# Lipophilic metabolites detected in human serum from non-IBD adults by positive-mode reversed-phase LC-MS

Serum was taken from adults without inflammatory bowel disease who were having colonoscopy, as controls for a study of Crohn disease and ulcerative colitis. Lipids and other hydrophobic small molecules in the methanol extract were measured by untargeted reversed-phase LC-MS/MS in positive ion mode.

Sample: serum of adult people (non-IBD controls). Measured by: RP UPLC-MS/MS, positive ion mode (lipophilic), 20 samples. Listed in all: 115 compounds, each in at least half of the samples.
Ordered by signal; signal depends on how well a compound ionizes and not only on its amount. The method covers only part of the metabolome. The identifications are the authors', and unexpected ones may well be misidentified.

rank	molecule
1	PC 16:0/18:2
2	LPC 16:0
3	PC 16:0_20:4
4	PC 16:0/18:1
5	PC 18:0/18:2
6	PC 18:0/20:4
7	SM 18:1;O2/24:1 or SM 18:2;O2/24:0
8	LPC 18:2
9	SM 18:1;O2/22:0
10	LPC 18:0
11	DG 18:1_18:2
12	SM 34:1;O2
13	LPC 18:1
14	LPC 20:4
15	SM 18:1;O2/22:1 or SM 18:2;O2/22:0 or SM 16:1;O2/24:1
16	SM 42:3;O2
17	Cholesterol
18	alpha-Tocopherol
19	SM 38:1;O2
20	PC 18:0/18:1
21	SM 18:2;O2/16:0 or SM 18:1;O2/16:1
22	SM 18:1;O2/23:0
23	SM 18:1;O2/18:0
24	SM 41:2;O2
25	DG 16:0_18:2
26	PC 18:1/18:2
27	SM 18:1;O2/14:0 or SM 16:1;O2/16:0
28	PC 18:2/18:2
29	PC 16:1/18:2
30	SM 39:1;O2
31	PC 18:2/20:4
32	PC 16:0/16:1
33	PC 18:1_18:1
34	CAR 10:0
35	PC P-16:0/18:2
36	PC P-16:0/20:4
37	SM 18:1;O2/18:1 or SM 18:2;O2/18:0
38	CAR 10:1
39	CAR 8:0
40	Retinol
41	PC 16:0/16:0
42	CAR 18:1
43	CAR 14:1
44	PE 18:0/20:4
45	Cer 18:1;O2/16:0
46	SM 35:1;O2
47	LPC 16:1
48	SM 18:0;O2/16:0
49	Piperine
50	SM 38:2;O2
51	PE P-18:0/20:4
52	CAR 16:0
53	PE 18:0/18:2
54	LacCer 18:1;O2/16:0
55	PC P-16:0/18:1
56	CAR 18:2
57	PC 16:0/18:0
58	CAR 12:0
59	PC P-16:0/16:0
60	LPC P-16:0
61	PE P-16:0/20:4
62	gamma-Tocopherol or beta-Tocopherol
63	CAR 6:0
64	DG 16:1_18:1
65	LPE 18:0
66	LPE 20:4
67	CAR 16:1
68	LPE 18:2
69	SM 32:2;O2
70	CAR 14:0
71	CAR 18:0
72	PE 16:0/20:4
73	PE 16:0/18:2
74	LPE 16:0
75	Palmitoylcholine
76	PE 16:0/18:1
77	LPE 18:1
78	Arachidonoylcholine
79	LPC 18:3
80	PE P-18:0/18:2
81	Heme
82	Bilirubin
83	Sphingosine 1-phosphate
84	HexCer 18:1;O2/16:0
85	PE 18:0/18:1
86	PC 18:2/18:3
87	Oleoylcholine
88	PE 18:1/18:2
89	Cholest-4-en-3-one
90	LPE P-16:0
91	Cer 18:0;O2/16:0
92	PC P-16:0/16:1
93	PE P-16:0/18:1
94	PE P-18:0/18:1
95	PC 16:1/18:3
96	LPE P-18:1
97	PE P-16:0/18:2
98	PC 18:0_18:0
99	Docosahexaenoylcholine
100	Spermidine
101	Retinal
102	HexCer 18:1;O2/18:0
103	Oleoyl ethanolamide
104	Dihomo-linolenoylcholine
105	Sphingosine
106	Sphinganine 1-phosphate
107	LPC 24:0
108	13-HOTrE
109	Sphinganine
110	2-Aminooctanoic acid
111	Arachidonoyl ethanolamide
112	Eicosapentaenoylcholine
113	delta-Tocopherol
114	Cholic acid
115	Campesterol

Phosphatidylcholines, lysophosphatidylcholines and sphingomyelins dominate, as expected for lipoprotein-rich serum. PC 16:0/18:2 and LPC 16:0 are the strongest signals. Fat-soluble vitamins such as alpha-tocopherol and retinol appear alongside dietary compounds such as piperine from black pepper.